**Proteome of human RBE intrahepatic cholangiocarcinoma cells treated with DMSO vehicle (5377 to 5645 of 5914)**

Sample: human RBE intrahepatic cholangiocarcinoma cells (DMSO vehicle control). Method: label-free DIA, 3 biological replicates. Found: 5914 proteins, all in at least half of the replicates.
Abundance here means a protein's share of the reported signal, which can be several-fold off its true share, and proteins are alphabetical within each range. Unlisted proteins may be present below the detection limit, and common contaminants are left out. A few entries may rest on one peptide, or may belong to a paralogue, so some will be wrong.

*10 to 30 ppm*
* ABHD13
* ADAM15
* ADCY6
* AEBP2
* AHDC1
* AKT1
* AKT2
* ALG9
* ANKMY2
* ANKRD11
* ANKRD40
* APBB1
* ARFGEF1
* ARHGAP27
* ARHGEF10L
* ARHGEF39
* ARID1B
* ARNT
* ASAP1
* ATF7
* ATP5F1E/ATP5F1EP2
* ATP6AP2
* BASP1
* BCR
* BICC1
* BLOC1S3
* BORCS5
* BPGM
* BRCA2
* BRPF3
* BSDC1
* C18orf21
* C1orf198
* CASK
* CASP3
* CASP4
* CD63
* CD99
* CDCA2
* CEBPB
* CENPK
* CENPN
* CENPX
* CEP78
* CES2
* CHMP7
* CISD3
* CLSTN1
* CMTM6
* COG2
* COL12A1
* COMMD2
* COQ8B
* COX17
* CPAP
* CPEB4
* CRTC3
* CTSS
* DCUN1D5
* DDX59
* DGKA
* DGKQ
* DHRS13
* DHX34
* DIAPH3
* DNAJB4
* DOHH
* DPP8
* DSCC1
* DTL
* DUS1L
* EDRF1
* EIF2AK3
* EIF4EBP2
* EIF5A2
* ELP2
* EPS15
* ERAL1
* ERLEC1
* ERVK-18
* ESAM
* ESCO2
* EVC2
* EVI5L
* FAM107B
* FBH1
* FBXO21
* FBXO22
* FBXW11
* FERMT2
* FIG4
* FIS1
* FIZ1
* FLVCR1
* FTH1
* FUCA1
* GCAT
* GCC1
* GGA3
* GM2A
* GOLGA4
* GPATCH4
* GPRIN1
* HAUS2
* HDAC6
* HDAC7
* HEG1
* HEXIM2
* HMGCR
* HMGN1
* IFIT5
* IGFBP2
* INPP5F
* INTS12
* JADE1
* JMJD7
* JUNB
* KCTD15
* KCTD9
* KIAA2013
* KIF1C
* KLF16
* KNL1
* LANCL2
* LENG8
* LIG4
* LPIN1
* LRRC8D
* LTBP3
* MAFG
* MAP2
* MAP2K1
* MAP3K2
* MED12
* MED13
* MED14
* MED18
* MED9
* MEX3D
* MGAT5
* MICAL1
* MIDEAS
* MIS12
* MMACHC
* MMP14
* MORF4L2
* MRM2
* MTCL1
* MYL1/MYL3
* MYLK
* NAPRT
* NAT14
* NAXD
* NCOA3
* NDUFAB1
* NDUFC2-KCTD14/NDUFC2
* NECTIN3
* NEPRO
* NFXL1
* NOA1
* NPC2
* NRIP1
* NUSAP1
* NXN
* OBI1
* ODR4
* OIP5
* OR5AC2
* ORC5
* OTULIN
* P2RX4
* PAM16
* PCNX3
* PDE3B
* PHC3
* PHF3
* PI4KA
* PISD
* PKIG
* PLEKHF2
* POGK
* PPP1R9B
* PPP6R1
* PRKAG1
* PRR36
* PTGR2
* PTPRS
* PXK
* RAI1
* RAPGEF1
* RASA2
* RASAL2
* RBFA
* RBM38
* RBM5
* RCCD1
* REPS1
* RER1
* REXO4
* RGS12
* RHBDD2
* RIPK4
* RIT1
* RMI1
* RNF126
* RNF31
* RPP40
* RRN3
* RUSC1
* S100A3
* SAP130
* SCO2
* SEC14L2
* SH2D7
* SIKE1
* SIRPA
* SLC37A4
* SLC39A14
* SLC5A3
* SMARCAL1
* SMTN
* SP4
* SPEN
* SPIRE1
* SPTB
* SRA1
* SRXN1
* SSH2
* STAG1
* STARD3NL
* STX4
* SUOX
* SURF2
* SZRD1
* TACC2
* TAF10
* TAF6
* TEPSIN
* TEX2
* TFAP4
* TFDP1
* TMEM41B
* TNFRSF10A
* TNRC6A
* TRADD
* TTC33
* TTC39C
* TTF2
* TUBGCP4
* TWSG1
* TYSND1
* UBN1
* UCHL1
* ULK1
* USP33
* UST
* VPS50
* WRN
* WWTR1
* YY1
* ZAP70
* ZBTB20
* ZBTB21
* ZBTB9
* ZNF143
* ZNF362
* ZNF516
* ZNF592
* ZNF644